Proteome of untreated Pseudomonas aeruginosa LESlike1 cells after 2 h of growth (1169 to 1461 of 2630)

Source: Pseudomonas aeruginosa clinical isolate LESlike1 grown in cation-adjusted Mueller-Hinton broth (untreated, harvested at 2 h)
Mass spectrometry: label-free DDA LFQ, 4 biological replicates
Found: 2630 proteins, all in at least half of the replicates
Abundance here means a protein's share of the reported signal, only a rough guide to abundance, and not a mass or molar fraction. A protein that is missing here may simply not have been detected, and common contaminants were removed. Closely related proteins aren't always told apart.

mgtE (Magnesium transporter MgtE): 52 ppm; erpA (Iron-sulfur cluster insertion protein ErpA): 52 ppm; glpR (Glycerol-3-phosphate regulon repressor): 52 ppm; phhA (Phenylalanine-4-hydroxylase): 51 ppm; UPI000188FF3D: 51 ppm; ribD (Riboflavin biosynthesis protein RibD): 51 ppm; PA2530 (Metalloprotease TldD/E C-terminal domain-containing protein): 51 ppm; PA4615 (ferredoxin--NADP(+) reductase): 51 ppm; PA1837 (DUF934 domain-containing protein): 51 ppm; np20 (Transcriptional regulator np20): 51 ppm; PA4853 (Putative Fis-like DNA-binding protein): 51 ppm; PA0746 (Cyclohexane-1-carbonyl-CoA dehydrogenase): 51 ppm; pilR (Response regulator protein PilR): 50 ppm; arnD (Probable 4-deoxy-4-formamido-L-arabinose-phosphoundecaprenol deformylase ArnD): 50 ppm; psrA (Transcriptional regulator PsrA): 50 ppm; pvdL (PvdL): 50 ppm; dctA2 (C4-dicarboxylate transport protein 2): 50 ppm; UPI000188FF3E: 50 ppm; PA3470 (Nudix hydrolase domain-containing protein): 49 ppm.
ubiD (3-octaprenyl-4-hydroxybenzoate carboxy-lyase): 49 ppm; PA1768 (Retropepsin-like aspartic endopeptidase domain-containing protein): 49 ppm; PA1852 (DUF3509 domain-containing protein): 49 ppm; PA3327 (Probable non-ribosomal peptide synthetase): 49 ppm; UPI0000F2F14B: 49 ppm; PA1832 (Probable protease): 49 ppm; PA0838 (Glutathione peroxidase): 49 ppm; prtR (HTH-type transcriptional regulator PrtR): 49 ppm; pilN (Type IV pilus inner membrane component PilN): 48 ppm; PA4619 (Probable c-type cytochrome): 48 ppm; pvdQ (Acyl-homoserine lactone acylase PvdQ): 48 ppm; gloA1 (Lactoylglutathione lyase): 48 ppm; PA4874 (Phosphate starvation-inducible protein): 48 ppm; smpB (SsrA-binding protein): 48 ppm; PA1518 (5-hydroxyisourate hydrolase): 47 ppm; queF (NADPH-dependent 7-cyano-7-deazaguanine reductase): 47 ppm; PA5305 (DUF1318 domain-containing protein): 47 ppm; PA4722 (Aminotransferase): 47 ppm; nalD (NalD): 47 ppm.
rimP (Ribosome maturation factor RimP): 47 ppm; pchB (Isochorismate pyruvate lyase): 47 ppm; lasR (Transcriptional activator protein LasR): 46 ppm; pilO (Type IV pilus inner membrane component PilO): 46 ppm; codA (Cytosine deaminase): 46 ppm; PA0953 (Probable thioredoxin): 46 ppm; PA3046 (DUF469 domain-containing protein): 46 ppm; apaG (Protein ApaG): 46 ppm; hemA (Glutamyl-tRNA reductase): 46 ppm; PA1137 (Probable oxidoreductase): 45 ppm; tyrS1 (Tyrosine--tRNA ligase 1): 45 ppm; PA2813 (Glutathione S-transferase GstB): 45 ppm; UPI000188FBF0: 45 ppm; rtcR (Transcriptional regulator RtcR): 45 ppm; nrdR (Transcriptional repressor NrdR): 45 ppm; PA0394 (Pyridoxal phosphate homeostasis protein): 45 ppm; PA1641 (Lipoprotein): 45 ppm; PA3450 (Probable antioxidant protein): 44 ppm; PA4960 (Phosphoserine phosphatase): 44 ppm.
PA3615 (AMP nucleosidase): 44 ppm; PA5521 (Probable short-chain dehydrogenase): 44 ppm; rsmA (Ribosomal RNA small subunit methyltransferase A): 44 ppm; glpK1 (Glycerol kinase 1): 44 ppm; PA3003 (Peptidoglycan-binding protein CsiV): 44 ppm; rpoS (RNA polymerase sigma factor RpoS): 44 ppm; PA3768 (Probable metallo-oxidoreductase): 44 ppm; PA2826 (Glutathione peroxidase): 44 ppm; PA1009 (Glycine cleavage system transcriptional repressor): 44 ppm; mltD (Membrane-bound lytic murein transglycosylase D): 44 ppm; ccmH (Cytochrome c-type biogenesis protein CcmH): 44 ppm; PA1287 (Glutathione peroxidase): 44 ppm; mtnC (Enolase-phosphatase E1): 44 ppm; queA (S-adenosylmethionine:tRNA ribosyltransferase-isomerase): 44 ppm; glyA2 (Serine hydroxymethyltransferase 2): 44 ppm; PA4753 (Probable RNA-binding protein PA4753): 44 ppm; astA (Arginine N-succinyltransferase subunit alpha): 43 ppm; hemE (Uroporphyrinogen decarboxylase): 43 ppm; PA2483 (Luciferase-like monooxygenase): 43 ppm.
PA1769 (Putative phosphoenolpyruvate synthase regulatory protein): 43 ppm; hflD (High frequency lysogenization protein HflD homolog): 43 ppm; metN2 (Methionine import ATP-binding protein MetN 2): 43 ppm; hchA (Protein/nucleic acid deglycase HchA): 43 ppm; trmJ (tRNA (cytidine/uridine-2'-O-)-methyltransferase TrmJ): 43 ppm; PA0534 (FAD dependent oxidoreductase domain-containing protein): 43 ppm; thrH (Phosphoserine phosphatase ThrH): 43 ppm; PA0419 (Ribosomal RNA small subunit methyltransferase E): 43 ppm; prmB (Ribosomal protein uL3 glutamine methyltransferase): 43 ppm; uppS (Ditrans,polycis-undecaprenyl-diphosphate synthase ((2E,6E)-farnesyl-diphosphate specific)): 42 ppm; PA2820 (Uncharacterized protein): 42 ppm; pcpS (Enterobactin synthase component D): 42 ppm; PA5108 (Outer membrane protein assembly factor BamE domain-containing protein): 42 ppm; PA4782 (Uncharacterized protein): 42 ppm; sspA (Stringent starvation protein A): 42 ppm; rlmE (Ribosomal RNA large subunit methyltransferase E): 42 ppm; PA0659 (DUF805 domain-containing protein): 42 ppm; PA3538 (Probable ATP-binding component of ABC transporter): 42 ppm; ubiH (UbiH protein): 42 ppm.
PA0605 (Probable permease of ABC transporter): 42 ppm; PA2812 (Probable ATP-binding component of ABC transporter): 41 ppm; UPI000188FFEF: 41 ppm; waaG (UDP-glucose:(Heptosyl) LPS alpha 1,3-glucosyltransferase WaaG): 41 ppm; lpxO1 (Lipopolysaccharide biosynthetic protein LpxO1): 41 ppm; retS (histidine kinase): 41 ppm; PA0365 (Twin-arginine translocation pathway signal protein): 41 ppm; PA4851 (Zinc finger/thioredoxin putative domain-containing protein): 41 ppm; coaE (Dephospho-CoA kinase): 41 ppm; dadX (Alanine racemase, catabolic): 41 ppm; waaF (lipopolysaccharide heptosyltransferase II): 41 ppm; gloB (Hydroxyacylglutathione hydrolase): 41 ppm; tssM1 (Type VI secretion system component TssM1): 40 ppm; PA5335 (YicC family protein): 40 ppm; PA4827 (Arylamine N-acetyltransferase): 40 ppm; PA3459 (asparagine synthase (glutamine-hydrolyzing)): 40 ppm; PA3047 (Probable D-alanyl-D-alanine carboxypeptidase): 40 ppm; PA0891 (Succinylglutamate desuccinylase/Aspartoacylase catalytic domain-containing protein): 40 ppm; PA2040 (Probable glutamine synthetase): 40 ppm.
PA3458 (Probable transcriptional regulator): 40 ppm; quiP (Acyl-homoserine lactone acylase QuiP): 40 ppm; liuE (3-hydroxy-3-isohexenylglutaryl-CoA/hydroxy-methylglutaryl-CoA lyase): 40 ppm; rluC (Ribosomal large subunit pseudouridine synthase C): 40 ppm; PA5269 (Uncharacterized protein): 40 ppm; PA0900 (Topoisomerase II): 39 ppm; pchA (Salicylate biosynthesis isochorismate synthase): 39 ppm; PA3239 (VacJ family lipoprotein): 39 ppm; flgM (Negative regulator of flagellin synthesis): 39 ppm; PA3649 (Putative zinc metalloprotease PA3649): 39 ppm; PA2540 (Bifunctional alpha/beta hydrolase/class I SAM-dependent methyltransferase): 39 ppm; rsmG (Ribosomal RNA small subunit methyltransferase G): 39 ppm; PA3566 (ABM domain-containing protein): 39 ppm; spoT (guanosine-3',5'-bis(diphosphate) 3'-diphosphatase): 39 ppm; gloA (Lactoylglutathione lyase): 39 ppm; inh (Proteinase inhibitor): 39 ppm; PA5022 (Mechanosensitive channel MscK): 39 ppm; gltP (Probable proton/glutamate-aspartate symporter): 39 ppm; PA3922 (Uncharacterized protein PA3922): 38 ppm.
PA3696 (TIGR00266 family protein): 38 ppm; PA4344 (Probable hydrolase): 38 ppm; cysH (Adenosine 5'-phosphosulfate reductase): 38 ppm; PA3728 (AAA family ATPase): 38 ppm; zapA (Cell division protein ZapA): 38 ppm; PA0148 (Adenine deaminase): 38 ppm; tmk (Thymidylate kinase): 38 ppm; amgK (N-acetylmuramate/N-acetylglucosamine kinase): 38 ppm; PA1204 (NAD(P)H-dependent FMN reductase PA1204): 38 ppm; PA2843 (Phospho-2-dehydro-3-deoxyheptonate aldolase): 38 ppm; hudA (Pyrrole-2-carboxylic acid decarboxylase): 38 ppm; lptC (Lipopolysaccharide export system protein LptC): 38 ppm; tolA (Tol-Pal system protein TolA): 38 ppm; PA1271 (Probable tonB-dependent receptor): 38 ppm; PA2163 (4-alpha-glucanotransferase): 38 ppm; glnE (Bifunctional glutamine synthetase adenylyltransferase/adenylyl-removing enzyme): 37 ppm; PA5498 (High-affinity zinc uptake system protein ZnuA): 37 ppm; PA2901 (DUF4398 domain-containing protein): 37 ppm; PA4795 (Uncharacterized protein): 37 ppm.
PA4358 (Ferrous iron transport protein B): 37 ppm; iscR (IscR): 37 ppm; epd (Erythrose-4-phosphate dehydrogenase): 37 ppm; algW (AlgW protein): 37 ppm; PA3496 (Leucyl-tRNA synthetase): 37 ppm; PA5472 (Amino acid abc transporter substrate-binding paat family protein): 37 ppm; thiO (Glycine oxidase): 37 ppm; lasI (Acyl-homoserine-lactone synthase): 36 ppm; PA4079 (Probable dehydrogenase): 36 ppm; dsbE (Thiol:disulfide interchange protein DsbE): 36 ppm; PA2857 (Probable ATP-binding component of ABC transporter): 36 ppm; liuR (Regulator of liu genes): 36 ppm; PA2831 (Peptidase M14 domain-containing protein): 36 ppm; hisH1 (Imidazole glycerol phosphate synthase subunit HisH 1): 36 ppm; PA1331 (CBS domain-containing protein): 36 ppm; ispH (4-hydroxy-3-methylbut-2-enyl diphosphate reductase): 36 ppm; PA2453 (Lipoprotein YgdI/YgdR-like SH3-like domain-containing protein): 36 ppm; leuC (3-isopropylmalate dehydratase large subunit): 35 ppm; PA4017 (Oxidoreductase): 35 ppm.
PA3694 (Lipoprotein): 35 ppm; PA2631 (Probable acetyl transferase): 35 ppm; fadH1 (2,4-dienoyl-CoA reductase FadH1): 35 ppm; PA3123 (RidA family protein): 35 ppm; PA3228 (Probable ATP-binding/permease fusion ABC transporter): 35 ppm; dsbG (Thiol:disulfide interchange protein DsbG): 35 ppm; PA3677 (Probable Resistance-Nodulation-Cell Division (RND) efflux membrane fusion protein): 35 ppm; tsaD (tRNA N6-adenosine threonylcarbamoyltransferase): 35 ppm; PA3828 (Lipopolysaccharide export system permease protein LptF): 35 ppm; usg (USG-1 protein homolog): 35 ppm; PA0949 (NAD(P)H dehydrogenase (quinone)): 35 ppm; PA4998 (Toluene tolerance protein): 35 ppm; mcpA (Methyl-accepting chemotaxis protein McpA): 35 ppm; PA5508 (Probable glutamine synthetase): 34 ppm; PA1304 (Probable oligopeptidase): 34 ppm; PA4620 (2Fe-2S ferredoxin-type domain-containing protein): 34 ppm; ndh (NADH dehydrogenase): 34 ppm; dut (Deoxyuridine 5'-triphosphate nucleotidohydrolase): 34 ppm; mupP (N-acetylmuramic acid 6-phosphate phosphatase): 34 ppm.
PA4360 (Chromosome segregation ATPase): 34 ppm; lolD (Lipoprotein-releasing system ATP-binding protein LolD): 34 ppm; hscB (Co-chaperone protein HscB homolog): 34 ppm; PA1551 (Probable ferredoxin): 34 ppm; PA5364 (Probable two-component response regulator): 34 ppm; phhR (HTH-type transcriptional regulatory protein TyrR): 34 ppm; dsdA (Probable D-serine dehydratase): 34 ppm; dxr (1-deoxy-D-xylulose 5-phosphate reductoisomerase): 34 ppm; PA0578 (GatB/YqeY domain-containing protein): 33 ppm; kdpD (histidine kinase): 33 ppm; PA5313 (Probable pyridoxal-dependent aminotransferase): 33 ppm; PA4328 (UspA domain-containing protein): 33 ppm; motB (Chemotaxis protein MotB): 33 ppm; PA1517 (NodB homology domain-containing protein): 33 ppm; PA5519 (HotDog ACOT-type domain-containing protein): 33 ppm; PA4290 (Probable chemotaxis transducer): 33 ppm; PA4026 (Probable acetyltransferase): 33 ppm; glpF (Glycerol uptake facilitator protein): 33 ppm; rluD (Ribosomal large subunit pseudouridine synthase D): 33 ppm.
murB (UDP-N-acetylenolpyruvoylglucosamine reductase): 33 ppm; PA3865 (Probable amino acid binding protein): 33 ppm; PA1790 (tRNA-(Ms[2]io[6]A)-hydroxylase): 33 ppm; PA0250 (CBS domain-containing protein): 32 ppm; PA5359 (Lipoprotein): 32 ppm; PA3674 (Lipoprotein): 32 ppm; PA0295 (Probable periplasmic polyamine binding protein): 32 ppm; PA1206 (DUF1857 family protein): 32 ppm; PA4684 (Uncharacterized protein): 32 ppm; PA0919 (Bacterial virulence domain-containing protein): 32 ppm; PA4503 (Probable permease of ABC transporter): 32 ppm; PA3214 (ABC-type transport auxiliary lipoprotein component domain-containing protein): 32 ppm; ispD (2-C-methyl-D-erythritol 4-phosphate cytidylyltransferase): 32 ppm; rlmD (23S rRNA (uracil(1939)-C(5))-methyltransferase RlmD): 32 ppm; UPI00000BF323: 32 ppm; PA2871 (Acyl-CoA thioesterase II): 32 ppm; ttcA (tRNA-cytidine(32) 2-sulfurtransferase): 31 ppm; ccmA (Cytochrome c biogenesis ATP-binding export protein CcmA): 31 ppm; PA5187 (3-methylmercaptopropionyl-CoA dehydrogenase): 31 ppm.
PA2986 (Lipoprotein-releasing ABC transporter permease subunit): 31 ppm; sltB1 (Soluble lytic transglycosylase B): 31 ppm; ispF (2-C-methyl-D-erythritol 2,4-cyclodiphosphate synthase): 31 ppm; betA (Oxygen-dependent choline dehydrogenase): 31 ppm; PA3618 (CinA C-terminal domain-containing protein): 31 ppm; prmA (Ribosomal protein L11 methyltransferase): 31 ppm; PA3808 (Uncharacterized protein PA3808): 31 ppm; PA3952 (DUF2076 domain-containing protein): 30 ppm; mreC (Cell shape-determining protein MreC): 30 ppm; PA4198 (Probable AMP-binding enzyme): 30 ppm; PA1655 (Probable glutathione S-transferase): 30 ppm; PA4154 (SH3b domain-containing protein): 30 ppm; PA2537 (Probable acyltransferase): 30 ppm; PA1550 (FixH family protein): 30 ppm; gltB (Glutamate synthase [NADPH] large chain): 30 ppm; PA3766 (Probable aromatic amino acid transporter): 30 ppm; cysA (Sulfate/thiosulfate import ATP-binding protein CysA): 30 ppm; oprC (Copper transport outer membrane porin OprC): 30 ppm; pilE (Type IV pilus non-core minor pilin PilE): 29 ppm.
PA1339 (Amino acid ABC transporter ATP binding protein): 29 ppm; PA2613 (Replication-associated recombination protein A): 29 ppm; ppgL (Periplasmic gluconolactonase, PpgL): 29 ppm; PA1618 (Putative esterase PA1618): 29 ppm; apt (Adenine phosphoribosyltransferase): 29 ppm; PA3341 (Probable transcriptional regulator): 29 ppm; PA0902 (Low specificity L-threonine aldolase): 29 ppm; ribF (Riboflavin biosynthesis protein): 29 ppm; algX (Alginate biosynthesis protein AlgX): 29 ppm; fliG (Flagellar motor switch protein FliG): 29 ppm; UPI000188FCAD: 29 ppm; PA1752 (2-dehydropantoate 2-reductase): 29 ppm; PA4500 (Dipeptide-binding protein): 29 ppm; PA1116 (S1 motif domain-containing protein): 28 ppm; rlmH (Ribosomal RNA large subunit methyltransferase H): 28 ppm; PA0429 (Nucleotide-diphospho-sugar transferase): 28 ppm; piuC (PKHD-type hydroxylase PiuC): 28 ppm; PA5062 (Polyhydroxyalkanoic acid system protein): 28 ppm; moaC (Cyclic pyranopterin monophosphate synthase): 28 ppm.
sdhD (Succinate dehydrogenase hydrophobic membrane anchor subunit): 28 ppm; PA0805 (DUF3509 domain-containing protein): 28 ppm; PA1608 (Probable chemotaxis transducer): 28 ppm; PA5362 (HlyC/CorC family transporter): 27 ppm; phuT (Heme-transport protein, PhuT): 27 ppm; PA4955 (HDOD domain-containing protein): 27 ppm; PA2801 (Acyl-CoA thioesterase): 27 ppm; ispA (Geranyltranstransferase): 27 ppm; PA4308 (AAA+ ATPase domain-containing protein): 27 ppm; mtnB (Methylthioribulose-1-phosphate dehydratase): 27 ppm; msuD (Methanesulfonate monooxygenase): 27 ppm; kdpE (Two-component response regulator KdpE): 27 ppm; hexR (HTH-type transcriptional regulator HexR): 27 ppm; PA1096 (Flagellar protein FliT): 27 ppm; PA3469 (Bacterial bifunctional deaminase-reductase C-terminal domain-containing protein): 27 ppm; PA5007 (Lipopolysaccharide kinase): 27 ppm; PA3632 (UPF0033 domain-containing protein): 27 ppm; PA3255 (Phosphoserine phosphatase): 27 ppm; hisI (Phosphoribosyl-AMP cyclohydrolase): 27 ppm.
PA5055 (Gamma-butyrobetaine hydroxylase-like N-terminal domain-containing protein): 27 ppm; PA2959 (Uncharacterized protein): 27 ppm; PA4135 (Probable transcriptional regulator): 27 ppm; nqrB (Na(+)-translocating NADH-quinone reductase subunit B): 27 ppm; PA3886 (TIGR01459 family HAD-type hydrolase): 27 ppm; PA3921 (Probable transcriptional regulator): 27 ppm; hutC (Histidine utilization repressor): 27 ppm; PA3859 (Carboxylesterase): 27 ppm.